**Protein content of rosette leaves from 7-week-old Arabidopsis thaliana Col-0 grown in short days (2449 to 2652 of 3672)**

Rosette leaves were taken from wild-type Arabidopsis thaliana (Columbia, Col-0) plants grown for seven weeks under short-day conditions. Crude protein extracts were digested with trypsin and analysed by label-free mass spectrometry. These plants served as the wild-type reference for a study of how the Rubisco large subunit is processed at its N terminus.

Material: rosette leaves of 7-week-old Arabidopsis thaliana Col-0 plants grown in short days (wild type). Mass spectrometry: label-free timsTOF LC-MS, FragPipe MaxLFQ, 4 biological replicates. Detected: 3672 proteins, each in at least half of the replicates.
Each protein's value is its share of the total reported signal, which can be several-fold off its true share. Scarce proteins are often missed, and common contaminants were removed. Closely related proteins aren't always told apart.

| Rank | Gene name | Name | Share (ppm) | Found in |
| --- | --- | --- | --- | --- |
| 2449 | EXPA8 | Expansin-A8 | 69 | 3/4 |
| 2450 | APS2 | ATP sulfurylase 2 | 69 | 4/4 |
| 2451 | CARK1 | Receptor-like cytoplasmic kinase 1 | 69 | 4/4 |
| 2452 | At5g10460 | At5g10460 | 69 | 4/4 |
| 2453 | CDC48D | Cell division control protein 48 homolog D | 69 | 3/4 |
| 2454 | LESV | Protein LIKE EARLY STARVATION, chloroplastic | 69 | 4/4 |
| 2455 | ABCB25 | ABC transporter B family member 25, mitochondrial | 69 | 4/4 |
| 2456 | PGIP1 | Polygalacturonase inhibitor 1 | 69 | 4/4 |
| 2457 | PGM48 | Plastoglobule-localized metallopeptidase 48, chloroplastic | 69 | 3/4 |
| 2458 | PTP1 | Protein-tyrosine-phosphatase PTP1 | 69 | 4/4 |
| 2459 | LTP2 | Non-specific lipid-transfer protein 2 | 68 | 3/4 |
| 2460 | HLB1 | Protein HLB1 | 68 | 4/4 |
| 2461 | At4g23730 | glucose-6-phosphate 1-epimerase | 68 | 4/4 |
| 2462 | LIG1 | DNA ligase 1 | 68 | 4/4 |
| 2463 | At4g08520 | Coatomer subunit zeta-3 | 68 | 4/4 |
| 2464 | EIF2 | eukaryotic translation initiation factor 2 gamma subunit | 68 | 4/4 |
| 2465 | At4g24350 | Phosphorylase superfamily protein | 68 | 4/4 |
| 2466 | PER32 | Peroxidase 32 | 68 | 4/4 |
| 2467 | At4g01897 | At4g01897 | 68 | 4/4 |
| 2468 | CRR42 | Protein CHLORORESPIRATORY REDUCTION 42, chloroplastic | 68 | 4/4 |
| 2469 | RANGAP1 | RAN GTPase-activating protein 1 | 68 | 4/4 |
| 2470 | LCAT1 | Lecithin-cholesterol acyltransferase-like 1 | 68 | 4/4 |
| 2471 | CYP18-2 | Peptidyl-prolyl cis-trans isomerase CYP18-2 | 68 | 4/4 |
| 2472 | LCKB2 | Sphingoid long-chain bases kinase 2, mitochondrial | 68 | 4/4 |
| 2473 | KAS2 | 3-oxoacyl-[acyl-carrier-protein] synthase II, chloroplastic | 68 | 4/4 |
| 2474 | At4g28400 | Probable protein phosphatase 2C 58 | 68 | 4/4 |
| 2475 | At5g24690 | Uncharacterized protein At5g24690 | 68 | 4/4 |
| 2476 | At5g18470 | Bulb-type lectin domain-containing protein | 68 | 4/4 |
| 2477 | RPS29A | Small ribosomal subunit protein uS14z/uS14y/uS14x | 68 | 4/4 |
| 2478 | SPP2 | Probable sucrose-phosphatase 2 | 68 | 4/4 |
| 2479 | GGR | Heterodimeric geranylgeranyl pyrophosphate synthase small subunit, chloroplastic | 68 | 4/4 |
| 2480 | At1g72550 | Phenylalanine--tRNA ligase beta subunit, cytoplasmic | 67 | 4/4 |
| 2481 | PP2A3 | Serine/threonine-protein phosphatase PP2A-3 catalytic subunit | 67 | 4/4 |
| 2482 | COQ9 |  | 67 | 4/4 |
| 2483 | At3g44330 | Nicalin | 67 | 3/4 |
| 2484 | SS3 | Starch synthase 3, chloroplastic/amyloplastic | 67 | 4/4 |
| 2485 | AK2 | Aspartokinase 2, chloroplastic | 67 | 4/4 |
| 2486 | PDIL1-6 | Protein disulfide isomerase-like 1-6 | 67 | 4/4 |
| 2487 | PKP2 | Plastidial pyruvate kinase 2 | 67 | 4/4 |
| 2488 | TFCB | Tubulin-folding cofactor B | 67 | 4/4 |
| 2489 | At4g24780 | Probable pectate lyase 18 | 67 | 3/4 |
| 2490 | At4g27020 | AT4g27020/F10M23_360 | 67 | 3/4 |
| 2491 | PRFB1 | Peptide chain release factor PrfB1, chloroplastic | 67 | 4/4 |
| 2492 | At2g44210 | At2g44210/F4I1.2 | 67 | 4/4 |
| 2493 | IMPA4 | Importin subunit alpha-4 | 67 | 4/4 |
| 2494 | NOP56 | homolog of nucleolar protein NOP56 | 67 | 3/4 |
| 2495 | TDX | TPR repeat-containing thioredoxin TDX | 67 | 4/4 |
| 2496 | AGD9 | Probable ADP-ribosylation factor GTPase-activating protein AGD9 | 67 | 4/4 |
| 2497 | RGGA | RGG repeats nuclear RNA binding protein A | 67 | 2/4 |
| 2498 | At2g25280 | Protein MEMO1 | 67 | 4/4 |
| 2499 | CIAF1 | COMPLEX I ASSEMBLY FACTOR 1, EMBRYO DEFECTIVE 1793 | 67 | 4/4 |
| 2500 | At1g18060 | Uncharacterized protein | 66 | 4/4 |
| 2501 | PFD6 | Prefoldin subunit 6 | 66 | 4/4 |
| 2502 | HISN7 | Bifunctional phosphatase IMPL2, chloroplastic | 66 | 4/4 |
| 2503 | FUC95A | Alpha-L-fucosidase 2 | 66 | 4/4 |
| 2504 | HSP70-18 | Heat shock 70 kDa protein 18 | 66 | 3/4 |
| 2505 | At2g35450 | Uncharacterized protein At2g35450 | 66 | 4/4 |
| 2506 | At4g00950 | Uncharacterized protein At4g00950 | 66 | 3/4 |
| 2507 | At3g56060 | Glucose-methanol-choline oxidoreductase N-terminal domain-containing protein | 66 | 4/4 |
| 2508 | LSF1 | Phosphoglucan phosphatase LSF1, chloroplastic | 66 | 4/4 |
| 2509 | At5g21060 | Homoserine dehydrogenase | 66 | 4/4 |
| 2510 | MAP1D | Methionine aminopeptidase 1D, chloroplastic/mitochondrial | 66 | 4/4 |
| 2511 | SPS4 | Sucrose-phosphate synthase 4 | 66 | 4/4 |
| 2512 | ASA2 | Anthranilate synthase alpha subunit 2, chloroplastic | 66 | 4/4 |
| 2513 | At2g37020 | Translin family protein | 66 | 4/4 |
| 2514 | PME61 | Probable pectinesterase/pectinesterase inhibitor 61 | 66 | 4/4 |
| 2515 | ndhI | NAD(P)H-quinone oxidoreductase subunit I, chloroplastic | 66 | 4/4 |
| 2516 | 5FCL | 5-formyltetrahydrofolate cyclo-ligase, mitochondrial | 66 | 4/4 |
| 2517 | At4g37560 | Acetamidase/Formamidase family protein | 66 | 3/4 |
| 2518 | At3g03980 | NADPH-dependent aldehyde reductase-like protein, chloroplastic | 66 | 4/4 |
| 2519 | PMEI13 | pectin methyl-esterase inhibitor 13 | 66 | 4/4 |
| 2520 | CYP73A5 | Trans-cinnamate 4-monooxygenase | 66 | 4/4 |
| 2521 | At3g04780 | PITH domain-containing protein At3g04780 | 66 | 4/4 |
| 2522 | At5g12110 | Elongation factor 1-beta 1 | 66 | 3/4 |
| 2523 | TIC214 | Protein TIC 214 | 65 | 4/4 |
| 2524 | U1A | U1 small nuclear ribonucleoprotein A | 65 | 4/4 |
| 2525 | UGE5 | UDP-glucose 4-epimerase 5 | 65 | 4/4 |
| 2526 | At3g51890 | Clathrin light chain 3 | 65 | 4/4 |
| 2527 | RABA1F | Ras-related protein RABA1f | 65 | 4/4 |
| 2528 | DAC | Defective Accumulation of Cytochrome b6/f complex | 65 | 4/4 |
| 2529 | TMN7 | Transmembrane 9 superfamily member 7 | 65 | 4/4 |
| 2530 | SWEETIE | Protein SWEETIE | 65 | 4/4 |
| 2531 | At1g22410 | Phospho-2-dehydro-3-deoxyheptonate aldolase | 65 | 3/4 |
| 2532 | PH1 | Pleckstrin homology domain-containing protein 1 | 65 | 4/4 |
| 2533 | UGT73C5 | UDP-glycosyltransferase 73C5 | 65 | 4/4 |
| 2534 | DABB1 | Stress-response A/B barrel domain-containing protein DABB1 | 65 | 4/4 |
| 2535 | XPO1 | Protein EXPORTIN 1A | 65 | 4/4 |
| 2536 | RPL17B | Large ribosomal subunit protein uL22y | 65 | 3/4 |
| 2537 | PUR3 | Phosphoribosylglycinamide formyltransferase, chloroplastic | 65 | 4/4 |
| 2538 | CB5-A | Cytochrome b5 isoform A | 65 | 4/4 |
| 2539 | ALDH10A9 | Aminoaldehyde dehydrogenase ALDH10A9, peroxisomal | 65 | 4/4 |
| 2540 | At1g65230 | Transmembrane protein, putative (DUF2358) | 65 | 4/4 |
| 2541 | At2g42770 | Expressed protein | 64 | 3/4 |
| 2542 | HISN3 | 1-(5-phosphoribosyl)-5-[(5-phosphoribosylamino)methylideneamino] imidazole-4-carboxamide isomerase HISN3, chloroplastic | 64 | 4/4 |
| 2543 | At2g37690 | phosphoribosylaminoimidazole carboxylase | 64 | 4/4 |
| 2544 | UP6 | unknown protein 6 | 64 | 4/4 |
| 2545 | BRO1 | Vacuolar-sorting protein BRO1 | 64 | 4/4 |
| 2546 | CYP77A5P | cytochrome P450, family 77, subfamily A, polypeptide 5 pseudogene | 64 | 4/4 |
| 2547 | HSP70-15 | Heat shock 70 kDa protein 15 | 64 | 4/4 |
| 2548 | NADP-ME4 | NADP-dependent malic enzyme 4, chloroplastic | 64 | 4/4 |
| 2549 | CPK3 | Calcium-dependent protein kinase 3 | 64 | 4/4 |
| 2550 | ECHIA | Probable enoyl-CoA hydratase 1, peroxisomal | 64 | 4/4 |
| 2551 | At4g16260 | Probable glucan endo-1,3-beta-glucosidase At4g16260 | 64 | 4/4 |
| 2552 | At1g02816 | Uncharacterized protein | 64 | 4/4 |
| 2553 | At2g34585 | Outer envelope membrane protein 7 | 64 | 4/4 |
| 2554 | PSD3 | Phosphatidylserine decarboxylase proenzyme 3 | 64 | 4/4 |
| 2555 | At3g56460 | Enoyl reductase (ER) domain-containing protein | 64 | 4/4 |
| 2556 | GGH3 | Probable gamma-glutamyl hydrolase 3 | 64 | 4/4 |
| 2557 | RPL36AA | Large ribosomal subunit protein eL42z/eL42y | 64 | 3/4 |
| 2558 | At4g29590 | S-adenosyl-L-methionine-dependent methyltransferases superfamily protein | 64 | 3/4 |
| 2559 | PYR1 | Abscisic acid receptor PYR1 | 64 | 4/4 |
| 2560 | At3g16670 | AT3g16670/MGL6_12 | 63 | 3/4 |
| 2561 | BIG5 | Brefeldin A-inhibited guanine nucleotide-exchange protein 5 | 63 | 4/4 |
| 2562 | DVR | Divinyl chlorophyllide a 8-vinyl-reductase, chloroplastic | 63 | 3/4 |
| 2563 | MPC4 | Mitochondrial pyruvate carrier 4 | 63 | 4/4 |
| 2564 | At1g32160 | At1g32160/F3C3_6 | 63 | 4/4 |
| 2565 | PAP5 | Probable plastid-lipid-associated protein 5, chloroplastic | 63 | 4/4 |
| 2566 | RPS11C | Small ribosomal subunit protein uS17x | 63 | 4/4 |
| 2567 | ycf4 | Photosystem I assembly protein Ycf4 | 63 | 4/4 |
| 2568 | At5g22880 | Histone H2B.10 | 63 | 4/4 |
| 2569 | MSRB1 | Peptide methionine sulfoxide reductase B1, chloroplastic | 63 | 4/4 |
| 2570 | At4g34480 | Glucan endo-1,3-beta-glucosidase 7 | 63 | 4/4 |
| 2571 | DCI1 | Delta(3,5)-Delta(2,4)-dienoyl-CoA isomerase, peroxisomal | 63 | 4/4 |
| 2572 | At4g28300 | Formin-like protein (DUF1421) | 63 | 4/4 |
| 2573 | RPL31A | Large ribosomal subunit protein eL31z | 63 | 3/4 |
| 2574 | AOC4 | Allene oxide cyclase 4, chloroplastic | 63 | 4/4 |
| 2575 | At5g21105 | L-ascorbate oxidase | 63 | 4/4 |
| 2576 | PLDDELTA | Phospholipase D delta | 63 | 4/4 |
| 2577 | At4g26860 | Pyridoxal phosphate homeostasis protein | 63 | 4/4 |
| 2578 | BGAL2 | Beta-galactosidase 2 | 63 | 4/4 |
| 2579 | AGD7 | ADP-ribosylation factor GTPase-activating protein AGD7 | 63 | 3/4 |
| 2580 | PAHX | Phytanoyl-CoA dioxygenase | 63 | 4/4 |
| 2581 | REC2 | Protein REDUCED CHLOROPLAST COVERAGE 2 | 63 | 4/4 |
| 2582 | RABD2A | Ras-related protein RABD2a | 63 | 4/4 |
| 2583 | At1g68680 | At1g68680 | 63 | 4/4 |
| 2584 | At5g64130 | (thale cress) hypothetical protein | 63 | 3/4 |
| 2585 | DRP2A | Dynamin-2A | 63 | 4/4 |
| 2586 | At3g60440 | Phosphoglycerate mutase family protein | 63 | 3/4 |
| 2587 | BIR2 | Inactive LRR receptor-like serine/threonine-protein kinase BIR2 | 63 | 4/4 |
| 2588 | GER2 | Putative GDP-L-fucose synthase 2 | 63 | 4/4 |
| 2589 | GLU2 | Ferredoxin-dependent glutamate synthase 2, chloroplastic | 62 | 4/4 |
| 2590 | VSR1 | Vacuolar-sorting receptor 1 | 62 | 4/4 |
| 2591 | PDL2 | Pterin-4-alpha-carbinolamine dehydratase 2, mitochondrial | 62 | 4/4 |
| 2592 | FKBP12 | Peptidyl-prolyl cis-trans isomerase FKBP12 | 62 | 4/4 |
| 2593 | P4H4 | Probable prolyl 4-hydroxylase 4 | 62 | 3/4 |
| 2594 | UCH2 | Ubiquitin carboxyl-terminal hydrolase 2 | 62 | 4/4 |
| 2595 | At5g16010 | 3-oxo-5-alpha-steroid 4-dehydrogenase family protein | 62 | 3/4 |
| 2596 | CSY2 | Citrate synthase 2, peroxisomal | 62 | 4/4 |
| 2597 | LHCB1.5 | PHOTOSYSTEM II LIGHT HARVESTING COMPLEX GENE 1.5, photosystem II light harvesting complex gene B1B2 | 62 | 3/4 |
| 2598 | PDK | [Pyruvate dehydrogenase (acetyl-transferring)] kinase, mitochondrial | 62 | 4/4 |
| 2599 | CGR2 | Probable pectin methylesterase CGR2 | 62 | 4/4 |
| 2600 | At5g38170 | (thale cress) hypothetical protein | 62 | 2/4 |
| 2601 | WAK1 | Wall-associated receptor kinase 1 | 62 | 4/4 |
| 2602 | UREG | Urease accessory protein G | 62 | 4/4 |
| 2603 | CIB22 | NADH dehydrogenase [ubiquinone] 1 beta subcomplex subunit 9 | 62 | 4/4 |
| 2604 | CYP89A9 | Cytochrome P450 89A9 | 62 | 4/4 |
| 2605 | UMK1 | Probable UMP-CMP kinase 1 | 62 | 4/4 |
| 2606 | At3g02760 | Histidine--tRNA ligase, cytoplasmic | 62 | 4/4 |
| 2607 | HSR4 | Protein HYPER-SENSITIVITY-RELATED 4 | 62 | 4/4 |
| 2608 | RPL34 | Large ribosomal subunit protein bL34c | 62 | 4/4 |
| 2609 | NDB1 | External alternative NAD(P)H-ubiquinone oxidoreductase B1, mitochondrial | 62 | 3/4 |
| 2610 | At1g21900 | Transmembrane emp24 domain-containing protein p24delta5 | 62 | 4/4 |
| 2611 | SKD1 | Protein SUPPRESSOR OF K(+) TRANSPORT GROWTH DEFECT 1 | 62 | 3/4 |
| 2612 | HISN2 | Histidine biosynthesis bifunctional protein hisIE, chloroplastic | 62 | 4/4 |
| 2613 | CSLE1 | Cellulose synthase-like protein E1 | 62 | 4/4 |
| 2614 | HDA14 | Histone deacetylase 14, chloroplastic | 62 | 4/4 |
| 2615 | At3g55140 | Pectate lyase | 62 | 4/4 |
| 2616 | PEX11D | Peroxisomal membrane protein 11D | 61 | 4/4 |
| 2617 | CRR6 | Protein CHLORORESPIRATORY REDUCTION 6, chloroplastic | 61 | 4/4 |
| 2618 | RPS28C | Small ribosomal subunit protein eS28x | 61 | 3/4 |
| 2619 | AXS2 | UDP-D-apiose/UDP-D-xylose synthase 2 | 61 | 3/4 |
| 2620 | At5g48380 | Probably inactive leucine-rich repeat receptor-like protein kinase At5g48380 | 61 | 4/4 |
| 2621 | At2g30620 | Histone H1.2 | 61 | 4/4 |
| 2622 | SDF2 | Stromal cell-derived factor 2-like protein | 61 | 4/4 |
| 2623 | APT3 | Adenine phosphoribosyltransferase 3 | 61 | 4/4 |
| 2624 | THI2.2 | Thionin-2.2 | 61 | 4/4 |
| 2625 | ACIP1 | ACETYLATED INTERACTING PROTEIN 1 | 61 | 4/4 |
| 2626 | At4g20150 | Excitatory amino acid transporter | 61 | 4/4 |
| 2627 | ISTL1 |  | 61 | 4/4 |
| 2628 | EMB2247 | Valine--tRNA ligase, chloroplastic/mitochondrial 2 | 61 | 4/4 |
| 2629 | CPP1 | Protein CHAPERONE-LIKE PROTEIN OF POR1, chloroplastic | 61 | 4/4 |
| 2630 | GNAT7 | GCN5-related N-acetyltransferase 7, chloroplastic | 61 | 4/4 |
| 2631 | BETAC-AD | Beta-adaptin-like protein C | 61 | 4/4 |
| 2632 | At3g08943 | ARM repeat superfamily protein | 61 | 4/4 |
| 2633 | FER1 | Ferritin-1, chloroplastic | 61 | 4/4 |
| 2634 | SBT1.8 | Subtilisin-like protease SBT1.8 | 61 | 4/4 |
| 2635 | RD22 | BURP domain protein RD22 | 61 | 4/4 |
| 2636 | AGT2 | Alanine--glyoxylate aminotransferase 2 homolog 1, mitochondrial | 61 | 4/4 |
| 2637 | HISN6B | HISTIDINE BIOSYNTHESIS 6B | 61 | 4/4 |
| 2638 | RPS25B | Small ribosomal subunit protein eS25y | 60 | 3/4 |
| 2639 | MPK3 | Mitogen-activated protein kinase 3 | 60 | 3/4 |
| 2640 | NMT1 | Glycylpeptide N-tetradecanoyltransferase 1 | 60 | 4/4 |
| 2641 | GGCT2;3 | Gamma-glutamylcyclotransferase 2-3 | 60 | 4/4 |
| 2642 | BGLU26 | Beta-glucosidase 26, peroxisomal | 60 | 4/4 |
| 2643 | CYP71B23 | Cytochrome P450 71B23 | 60 | 4/4 |
| 2644 | EML | Embryogenesis-like protein | 60 | 4/4 |
| 2645 | GSDA | Guanosine deaminase | 60 | 3/4 |
| 2646 | At1g63610 | Uncharacterized protein | 60 | 4/4 |
| 2647 | At3g13560 | Glucan endo-1,3-beta-glucosidase 4 | 60 | 4/4 |
| 2648 | PDF1A | Peptide deformylase 1A, chloroplastic/mitochondrial | 60 | 4/4 |
| 2649 | At1g14345 | NAD(P)-linked oxidoreductase superfamily protein | 60 | 3/4 |
| 2650 | TIC21 | Protein TIC 21, chloroplastic | 60 | 4/4 |
| 2651 | ndhJ | NAD(P)H-quinone oxidoreductase subunit J, chloroplastic | 60 | 4/4 |
| 2652 | ARA1 | L-arabinokinase | 60 | 4/4 |